**VPS74 (Vacuolar protein sorting-associated protein 74) in Saccharomyces cerevisiae**

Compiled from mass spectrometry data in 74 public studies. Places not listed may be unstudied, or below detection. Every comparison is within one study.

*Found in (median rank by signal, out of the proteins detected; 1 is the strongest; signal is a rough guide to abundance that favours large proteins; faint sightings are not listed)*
- cultured cells | no. 1100 of 3300 (66 studies, middle half 860 to 1300)
- colonies | no. 1500 of 2500 (1 study)
- meiotic cells | no. 1600 of 2600 (1 study)

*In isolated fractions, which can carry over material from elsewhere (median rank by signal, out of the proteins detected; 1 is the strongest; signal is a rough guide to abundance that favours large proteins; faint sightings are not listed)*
- cultured cells, nucleus | no. 350 of 3300 (1 study)
- cultured cells, chromatin | no. 1000 of 4000 (1 study)

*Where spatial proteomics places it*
- golgi apparatus | yeast cells
- Golgi apparatus | yeast cells

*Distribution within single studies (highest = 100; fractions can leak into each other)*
- fractions of cultured cells: whole 100, crude membranes 62, ER membranes, Rtn1 immunoisolation 49, carbonate-washed membranes 46
- fractions of cultured cells: cytosol 100, 24,000 g pellet 46, 12,000 g pellet 45, 6,000 g pellet 39, down to 78,000 g pellet 23

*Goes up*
- 37 °C for 60 min vs 25 °C, Hsf1-depleted Msn2/4-deleted cells [Saccharomyces cerevisiae cells]: 2.9x (n=3)
- Hsf1 depletion with Msn2/Msn4 deletion vs wild type, at 37 °C for 60 min [Saccharomyces cerevisiae cells]: 2.1x (n=3)

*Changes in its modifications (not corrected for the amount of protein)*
- S14 phosphorylation (Q06385): rim15 deletion vs wild type, both treated with rapamycin for 1 h [Saccharomyces cerevisiae cells grown in synthetic dextrose complete medium]: 2.2x higher (n=3)
- S14 phosphorylation (Q06385): PKA inhibitor vs untreated, in exponential growth [Saccharomyces cerevisiae cells grown in SD medium]: 12x lower (n=3)
- S14 phosphorylation (Q06385): starvation vs exponential growth [Saccharomyces cerevisiae BY4741 cells]: 4.6x lower (n=2)
- S22 phosphorylation (Q06385): rapamycin for 1 h vs untreated, in npr1 deletion cells [Saccharomyces cerevisiae cells grown in synthetic dextrose complete medium]: 1.6x higher (n=3)
- S56 phosphorylation (Q06385): nitrogen starvation vs exponential growth, wild type [Saccharomyces cerevisiae wild-type cells grown in synthetic dextrose complete medium]: 1.7x lower (n=6)
- T45 phosphorylation (Q06385): rapamycin for 1 h vs untreated, in npr1 deletion cells [Saccharomyces cerevisiae cells grown in synthetic dextrose complete medium]: 1.7x higher (n=3)